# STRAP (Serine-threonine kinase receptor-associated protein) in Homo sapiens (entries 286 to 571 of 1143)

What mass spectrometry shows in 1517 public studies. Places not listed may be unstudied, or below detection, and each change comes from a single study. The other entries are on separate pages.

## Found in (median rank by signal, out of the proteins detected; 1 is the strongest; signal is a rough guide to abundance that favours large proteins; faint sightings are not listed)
urothelial cells; no. 710 of 7500 (1 study)
SKOV3-IP1 cells; no. 650 of 6300 (1 study)
LN-18 cells; no. 390 of 2300 (1 study)
A549-hACE2 cells; no. 670 of 6700 (1 study)
ARPE-19 cells; no. 670 of 6600 (2 studies, 380 to 960)
gastric cancer cell lines; no. 720 of 7500 (1 study)
MelJuSo cells; no. 590 of 5000 (2 studies, 360 to 820)
OCI cells; no. 450 of 2900 (1 study)
TT cells; no. 750 of 8100 (1 study)
ES-2 cells; no. 580 of 4800 (1 study)
SKM-1 cells; no. 650 of 6000 (1 study)
TEX cells; no. 690 of 6800 (1 study)
A2780 cells; no. 660 of 6100 (4 studies, 350 to 830)
LNCaP cells; no. 590 of 5000 (8 studies, middle half 430 to 860)
MV4-11 cells; no. 670 of 6300 (6 studies, 550 to 1700)
T-ALL cells; no. 580 of 4800 (2 studies, 420 to 740)
MDA-MB-231 cells; no. 540 of 4100 (40 studies, middle half 400 to 760)
Panc 10.05 cells; no. 620 of 5500 (1 study)
VM-Cub-1 cells; no. 410 of 2400 (1 study)
HMy2.C1R cells; no. 740 of 7700 (1 study)
HT-29 cells; no. 720 of 7100 (6 studies, 230 to 1800)
SK-N-SH cells; no. 490 of 3300 (1 study)
JeKo-1 cells; no. 630 of 5500 (1 study)
OMM2.5 cells; no. 500 of 3400 (1 study)
urothelial cells (Homo sapiens with BK polyomavirus); no. 740 of 7500 (1 study)
DAOY cells; no. 660 of 5900 (2 studies, 510 to 810)
KM12SM cells; no. 700 of 6700 (1 study)
H1792 cells; no. 460 of 2900 (1 study)
bladder cancer cell lines; no. 600 of 4900 (1 study)
PC-3 cells; no. 660 of 5800 (10 studies, middle half 590 to 900)
lymphoblastoid cells; no. 520 of 3600 (2 studies, 420 to 620)
Huh7 xenograft tumor (Homo sapiens with Mus musculus); no. 580 of 4400 (1 study)
K562 cells; no. 670 of 5900 (24 studies, middle half 460 to 750)
MO3.13 cells; no. 380 of 1800 (4 studies, 320 to 1000)
A549 cells (Homo sapiens with Human adenovirus C serotype 5); no. 660 of 5600 (1 study)
SCaBER cells; no. 640 of 5400 (1 study)
cardiac fibroblasts; no. 500 of 3200 (2 studies, 450 to 550)
bronchial epithelial cells; no. 540 of 3700 (3 studies, 480 to 610)
MNT-1 cells; no. 670 of 5800 (2 studies, 580 to 760)
Panc-1 cells; no. 660 of 5600 (8 studies, middle half 590 to 790)
motor cortex; no. 490 of 3000 (1 study)
imBMEP-A cells; no. 520 of 3500 (1 study)
HPB-ALL cells; no. 510 of 3200 (1 study)
NB4 cells; no. 620 of 4900 (2 studies, 530 to 720)
H1944 cells; no. 460 of 2700 (1 study)
Mono-Mac-6 cells; no. 690 of 6000 (1 study)
THP-1 cells; no. 620 of 4800 (17 studies, middle half 510 to 1100)
head and neck squamous cell carcinoma tumor; no. 860 of 9200 (1 study)
MKN cells; no. 420 of 2200 (1 study)
MDA-MB-415 cells; no. 570 of 4000 (1 study)
MM6 cells; no. 690 of 5900 (1 study)
SK-HEP-1 cells; no. 540 of 3600 (1 study)
Ramos cells; no. 600 of 4500 (5 studies, 400 to 1100)
dermal fibroblasts; no. 660 of 5300 (10 studies, middle half 560 to 720)
granulosa cells; no. 570 of 4000 (4 studies, 380 to 690)
T24 cells; no. 600 of 4400 (4 studies, 490 to 720)
brain endothelial cells; no. 840 of 8500 (1 study)
Ishikawa cells; no. 670 of 5400 (2 studies, 640 to 690)
Caki-2 cells; no. 420 of 2100 (2 studies, 330 to 500)
neurons; no. 690 of 5800 (1 study)
leukemic stem/progenitor cells; no. 810 of 7800 (1 study)
2-cell embryo; no. 710 of 6100 (1 study)
NALM-6 cells; no. 830 of 8100 (1 study)
Tig120 fibroblasts; no. 540 of 3500 (1 study)
iPSC-derived neural stem cells; no. 360 of 1500 (1 study)
Calu-3 cells (Homo sapiens with Severe acute respiratory syndrome coronavirus 2); no. 790 of 7400 (4 studies, 300 to 1300)
astrocytes (Homo sapiens with Human immunodeficiency virus 1 with Severe acute respiratory syndrome coronavirus 2); no. 690 of 5600 (1 study)
MOLM-13 cells; no. 640 of 4800 (4 studies, 540 to 1100)
SUP-T1 cells; no. 480 of 2700 (2 studies, 470 to 480)
mobilized peripheral blood CD34+ cells; no. 840 of 8300 (1 study)
skin fibroblasts; no. 590 of 4100 (9 studies, middle half 460 to 820)
pleura; no. 690 of 5500 (1 study)
HFFF2 cells (Homo sapiens with Human betaherpesvirus 5); no. 760 of 6800 (1 study)
coronary artery endothelial cells; no. 580 of 3900 (4 studies, 250 to 750)
KM12C cells; no. 760 of 6800 (1 study)
HFF-1 cells (Homo sapiens with Human betaherpesvirus 5); no. 660 of 5100 (1 study)
D283 Med cells; no. 910 of 9600 (1 study)
platelets; no. 520 of 3100 (7 studies, 360 to 1200)
iPSC-derived midbrain progenitor cells; no. 770 of 6700 (1 study)
triple-negative breast cancer cells; no. 450 of 2300 (1 study)
breast cell lines; no. 460 of 2300 (1 study)
WaGa cells (Homo sapiens with Merkel cell polyomavirus); no. 610 of 4200 (1 study)
KG-1a cells; no. 730 of 6000 (1 study)
A549 cells (Homo sapiens with Influenza B virus); no. 690 of 5300 (1 study)
iPSC-derived cortical neurons; no. 700 of 5500 (2 studies, 410 to 980)
ALL-SIL cells; no. 540 of 3300 (1 study)
glioma stem cells; no. 790 of 7000 (3 studies, 260 to 1100)
mesenchymal stem cells; no. 660 of 4800 (4 studies, 400 to 990)
KM12L4a cells; no. 710 of 5600 (1 study)
double-positive cells; no. 720 of 5800 (1 study)
BE(2)-C cells; no. 700 of 5400 (2 studies, 440 to 970)
H1688 cells; no. 440 of 2200 (1 study)
Kasumi-1 cells; no. 640 of 4500 (3 studies, 460 to 1200)
NLF cells; no. 570 of 3600 (1 study)
prostate cancer cells; no. 800 of 7100 (3 studies, 800 to 1400)
BT-549 cells; no. 730 of 5900 (4 studies, 640 to 1300)
TIG-3 cells; no. 780 of 6700 (1 study)
T cells; no. 580 of 3700 (7 studies, 370 to 1400)
NUGC cells; no. 450 of 2200 (1 study)
T47D cells; no. 630 of 4300 (8 studies, middle half 490 to 680)
bone marrow mesenchymal stem cells; no. 610 of 4000 (3 studies, 430 to 620)
Merkel cell carcinoma xenograft tumor (Homo sapiens with Mus musculus); no. 1000 of 11000 (1 study)
umbilical vein endothelial cells; no. 620 of 4100 (6 studies, 430 to 1400)
keratinocytes; no. 620 of 4100 (6 studies, 280 to 1100)
brain microvascular endothelial cells; no. 680 of 4900 (5 studies, 550 to 950)
NCI-H929 cells; no. 900 of 8500 (1 study)
pancreatic duct-like organoids; no. 700 of 5200 (2 studies, 530 to 860)
aortic endothelial cells; no. 770 of 6100 (2 studies, 650 to 890)
LNCaP-abl cells; no. 420 of 1900 (1 study)
germinal vesicle oocytes; no. 760 of 6000 (1 study)
hepatic stellate cells; no. 790 of 6400 (1 study)
skeletal muscle myotubes; no. 570 of 3400 (2 studies, 560 to 590)
coronary artery smooth muscle cells; no. 590 of 3600 (2 studies, 550 to 630)
myoblasts; no. 510 of 2700 (2 studies, 390 to 640)
liver endothelial cells; no. 910 of 8400 (1 study)
PSN1 cells; no. 940 of 8900 (1 study)
iPSC-derived neural cells; no. 900 of 8300 (1 study)
hippocampus; no. 640 of 4100 (3 studies, 550 to 970)
lung endothelial cells; no. 920 of 8500 (1 study)
renal proximal tubular epithelial cells (Homo sapiens with BK polyomavirus); no. 870 of 7500 (1 study)
KBM-7 cells; no. 870 of 7500 (1 study)
blastocyst; no. 760 of 5800 (1 study)
SK-MEL-2 cells; no. 820 of 6600 (1 study)
trophectoderm-like cells; no. 940 of 8600 (1 study)
HMC3 cells; no. 910 of 8100 (2 studies, 480 to 1300)
ChiPS4 cells; no. 630 of 3900 (1 study)
kidney endothelial cells; no. 940 of 8500 (1 study)
HaCaT cells; no. 580 of 3200 (8 studies, middle half 490 to 730)
olfactory neuroepithelial cells; no. 560 of 2900 (1 study)
RCC4 cells; no. 820 of 6300 (1 study)
pluripotent stem cells; no. 780 of 5600 (1 study)
enteroids; no. 820 of 6300 (1 study)
T2 cells; no. 710 of 4700 (1 study)
HepG2 cells; no. 790 of 5800 (21 studies, middle half 590 to 1300)
THP-1 cells (Homo sapiens with Mycobacterium marinum); no. 570 of 3100 (1 study)
renal proximal tubular epithelial cells; no. 900 of 7500 (1 study)
blood outgrowth endothelial cells; no. 950 of 8300 (1 study)
premotor cortex; no. 640 of 3700 (1 study)
MFM223 and MDA-MB-231 cells; no. 870 of 6900 (1 study)
PL45 cells; no. 520 of 2500 (1 study)
HCC827 cells; no. 700 of 4500 (2 studies, 400 to 1000)
HEK293A cells; no. 700 of 4400 (1 study)
BT-474 cells; no. 810 of 5800 (4 studies, 590 to 880)
iPSC-derived midbrain dopaminergic neurons; no. 870 of 6800 (2 studies, 750 to 990)
MUTZ-3 cells; no. 680 of 4200 (1 study)
UPMD2 cells; no. 600 of 3200 (1 study)
fibroblasts; no. 810 of 5700 (6 studies, 320 to 1700)
midbrain organoids; no. 710 of 4400 (2 studies, 300 to 1100)
H460 cells; no. 740 of 4800 (2 studies, 630 to 860)
UPMM3 cells; no. 610 of 3200 (1 study)
testis; no. 820 of 5700 (1 study)
activated CD4+ T cells; no. 640 of 3400 (1 study)
CHLA-266 cells; no. 570 of 2700 (1 study)
articular chondrocytes; no. 930 of 7200 (1 study)
NBL-S cells; no. 680 of 3900 (1 study)
adipose-derived stem cells; no. 610 of 3100 (1 study)
HFF-1 cells; no. 750 of 4700 (4 studies, 640 to 980)
SK-OV-3 cells; no. 680 of 3900 (5 studies, 340 to 1300)
cardiac endothelial cells; no. 1000 of 8400 (1 study)
P12-ICHIKAWA cells; no. 630 of 3300 (1 study)
Calu-3 cells; no. 950 of 7400 (2 studies, 560 to 1300)
MEG-01 cells; no. 940 of 7300 (2 studies, 600 to 1300)
SiHa cells (Homo sapiens with Human papillomavirus type 16); no. 690 of 3900 (1 study)
bone marrow reticulocytes; no. 460 of 1700 (1 study)
786-O cells; no. 480 of 1900 (2 studies, 440 to 520)
MCF7-TR cells; no. 400 of 1300 (1 study)
THP-1 cells (Homo sapiens with Semliki Forest virus); no. 780 of 4900 (1 study)
BEAS-2B cells; no. 560 of 2500 (3 studies, 550 to 900)
hCMEC/D3 cells; no. 820 of 5500 (2 studies)
SK-N-BE(2) cells; no. 900 of 6600 (2 studies, 540 to 1300)
dentate gyrus; no. 780 of 4900 (1 study)
foreskin fibroblasts; no. 610 of 3000 (3 studies, 600 to 750)
brainstem organoids; no. 610 of 3000 (1 study)
pancreatic ductal adenocarcinoma cells; no. 420 of 1400 (1 study)
neuroblastoma cells; no. 440 of 1600 (3 studies, 280 to 630)
MCF-7 cells; no. 720 of 4200 (37 studies, middle half 640 to 950)
HEK293T cells (Homo sapiens with Human immunodeficiency virus 2); no. 320 of 820 (1 study)
CD34+ hematopoietic stem/progenitor cells; no. 930 of 7000 (1 study)
cardiac organoids; no. 810 of 5200 (2 studies, 550 to 1100)
LX-2 cells; no. 960 of 7300 (2 studies, 890 to 1000)
cortical neurons; no. 520 of 2200 (1 study)
LNCaP AI cells; no. 920 of 6700 (1 study)
UMRC-2 cells; no. 550 of 2400 (1 study)
ovarian tumor; no. 960 of 7300 (3 studies, 840 to 1500)
tumor; no. 890 of 6200 (1 study)
oral squamous cell carcinoma tissue; no. 470 of 1700 (1 study)
hepatic progenitor cells; no. 660 of 3400 (1 study)
skin organoid epidermis; no. 960 of 7100 (1 study)
KGN cells; no. 730 of 4100 (3 studies, 380 to 980)
astrocytes; no. 720 of 4000 (3 studies, 570 to 760)
iPSC-derived cardiomyocytes; no. 780 of 4600 (8 studies, middle half 600 to 880)
U-87 MG cells; no. 830 of 5200 (4 studies, 490 to 1100)
bone marrow mesenchymal progenitor cells; no. 680 of 3500 (1 study)
HFFF-TERT fibroblasts (Homo sapiens with human cytomegalovirus); no. 880 of 5800 (1 study)
microglia; no. 980 of 7200 (1 study)
UPMM2 cells; no. 630 of 3000 (1 study)
diffuse intrinsic pontine glioma cells; no. 590 of 2600 (1 study)
HPAF-II cells; no. 720 of 3800 (2 studies, 660 to 780)
H1975 cells; no. 640 of 3000 (1 study)
myoblasts (Homo sapiens with Zika virus); no. 670 of 3300 (1 study)
iPSC-derived podocytes; no. 680 of 3400 (1 study)
HFFF2 cells; no. 960 of 6700 (1 study)
synovial membrane; no. 980 of 7000 (1 study)
limbal epithelial stem cells; no. 760 of 4100 (1 study)
MCF10A cells; no. 690 of 3400 (11 studies, middle half 570 to 780)
adipocytes; no. 720 of 3700 (2 studies, 550 to 900)
gingival fibroblasts (Homo sapiens with Human alphaherpesvirus 1); no. 860 of 5200 (1 study)
HSMM-C3 cells; no. 760 of 4100 (1 study)
ABC-1 cells; no. 690 of 3300 (1 study)
HPAC cells; no. 590 of 2400 (3 studies, 450 to 610)
MM.1S cells; no. 900 of 5600 (8 studies, middle half 860 to 1000)
fibroblasts (Homo sapiens with Murine respirovirus); no. 1000 of 7300 (1 study)
MOLT-16 cells; no. 700 of 3400 (1 study)
OVCAR-3 cells; no. 1000 of 7300 (3 studies, 320 to 1100)
cultured breast cell line; no. 1000 of 6900 (1 study)
monocyte-derived mature dendritic cells (Homo sapiens with Human alphaherpesvirus 2); no. 760 of 3900 (1 study)
BPH1 cells; no. 480 of 1600 (1 study)
Hs 766T cells; no. 600 of 2400 (2 studies, 520 to 680)
bone marrow mesenchymal stromal cells; no. 850 of 4800 (2 studies, 620 to 1100)
BJ fibroblasts; no. 610 of 2500 (1 study)
metastatic pancreatic ductal adenocarcinoma tumor; no. 1000 of 7000 (1 study)
iPSC-derived endothelial cells; no. 1000 of 6700 (1 study)
HK-2 cells; no. 840 of 4600 (2 studies, 790 to 890)
OE33 cells; no. 840 of 4600 (2 studies, 820 to 860)
CHME3 cells; no. 760 of 3800 (1 study)
kidney organoids; no. 770 of 3800 (2 studies, 760 to 790)
H4 cells; no. 890 of 5100 (1 study)
peripheral blood mononuclear cells; no. 960 of 5900 (5 studies, 490 to 1700)
PeTa cells; no. 760 of 3700 (1 study)
endothelial colony forming cells; no. 1100 of 8300 (1 study)
AGS cells; no. 910 of 5300 (3 studies, 820 to 1000)
SNU-387 cells; no. 1000 of 6300 (2 studies, 710 to 1300)
DU145 cells; no. 990 of 6200 (2 studies, 910 to 1100)
HD-MB03 cells; no. 830 of 4300 (2 studies, 750 to 900)
Capan-2 cells; no. 620 of 2400 (3 studies, 540 to 920)
HepAD38 cells; no. 830 of 4400 (1 study)
HFF-1 cells (Homo sapiens with Monkeypox virus); no. 690 of 3000 (1 study)
mature monocyte-derived dendritic cells; no. 780 of 3800 (1 study)
LGG275 astrocytoma cells; no. 920 of 5300 (1 study)
reticulocytes; no. 430 of 1200 (1 study)
H441 cells; no. 1100 of 7600 (3 studies, 960 to 1900)
myotubes; no. 640 of 2500 (3 studies, 360 to 800)
teratoma; no. 740 of 3400 (1 study)
retinal pigment epithelium; no. 1100 of 7100 (1 study)
AsPC-1 cells; no. 810 of 4000 (3 studies, 560 to 930)
NIH:OVCAR-3 cells; no. 900 of 4900 (1 study)
PANC-1 and stellate cell co-culture; no. 600 of 2200 (1 study)
amygdala; no. 530 of 1700 (1 study)
peripheral blood leukemia cells; no. 960 of 5600 (3 studies, 920 to 1300)
C-33 A cells; no. 470 of 1400 (1 study)
KM12 cells; no. 950 of 5500 (2 studies, 560 to 1300)
Huh7 cells (Homo sapiens with Poliovirus); no. 540 of 1800 (1 study)
glioblastoma stem cells; no. 700 of 2900 (2 studies, 370 to 1000)
dorsolateral prefrontal cortex; no. 690 of 2800 (1 study)
LPS141 cells; no. 1100 of 6600 (1 study)
frontal lobe; no. 710 of 3000 (1 study)
organotypic epidermis; no. 1100 of 6700 (1 study)
prostate cancer organoids; no. 1100 of 7100 (1 study)
bone marrow leukemic blasts; no. 610 of 2200 (1 study)
breast; no. 860 of 4200 (4 studies, 720 to 2100)
H226 cells; no. 740 of 3100 (1 study)
induced regulatory T cells; no. 780 of 3500 (1 study)
liver spheroids; no. 1000 of 5900 (1 study)
aortic smooth muscle cells; no. 960 of 5300 (1 study)
Huh7 cells (Homo sapiens with Zika virus); no. 560 of 1800 (1 study)
MAST109 cells; no. 1200 of 8700 (1 study)
endometrial stromal cells; no. 470 of 1300 (1 study)
gingival crevicular fluid (Homo sapiens with microbial community); no. 660 of 2500 (1 study)
intestinal epithelial cell monolayers; no. 990 of 5500 (1 study)
mature monocyte-derived dendritic cells (Homo sapiens with human herpesvirus 2); no. 830 of 3800 (1 study)
acute myeloid leukemia cells; no. 880 of 4300 (1 study)
Hs68 cells; no. 460 of 1200 (1 study)
choroid plexus organoids; no. 1100 of 6300 (1 study)
right atrium; no. 980 of 5200 (2 studies, 940 to 1000)
blood platelets; no. 690 of 2600 (4 studies, 660 to 780)
mature monocyte-derived dendritic cells (Homo sapiens with human herpesvirus 1); no. 830 of 3800 (1 study)
CD4+ T cells; no. 980 of 5200 (4 studies, 860 to 1600)
ACH-3P cells; no. 690 of 2600 (1 study)
differentiated neurons; no. 770 of 3200 (1 study)
cartilage chondrocytes; no. 760 of 3100 (1 study)
valve interstitial cells; no. 1200 of 7600 (1 study)
Huh-7 Lunet cells; no. 710 of 2700 (1 study)
epidermis of skin equivalent; no. 830 of 3700 (1 study)
menstrual blood-derived mesenchymal stem cells; no. 490 of 1300 (1 study)
NCI-H2030 cells; no. 1000 of 5600 (2 studies, 640 to 1400)
hESC-derived organoids; no. 1200 of 7200 (1 study)